## Os08g0536000 Pyruvate dehydrogenase E1 component subunit beta-1, mitochondrial in Oryza sativa

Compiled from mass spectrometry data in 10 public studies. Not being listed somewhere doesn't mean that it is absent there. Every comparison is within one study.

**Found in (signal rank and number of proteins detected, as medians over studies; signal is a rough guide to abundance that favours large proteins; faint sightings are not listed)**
leaf (Oryza sativa with Magnaporthe oryzae); no. 150 of 2300 (1 study)
anther; no. 280 of 1700 (1 study)
leaf; no. 580 of 6200 (7 studies, 210 to 2600)
seedling; no. 1300 of 4200 (1 study)
shoot (Oryza sativa with Rhizoctonia solani); no. 1600 of 4300 (1 study)
shoot; no. 1700 of 4300 (1 study)
seed; no. 2300 of 6000 (1 study)

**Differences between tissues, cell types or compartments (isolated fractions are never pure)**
Oryza sativa | seed vs leaf | 3.3-fold lower (n=3)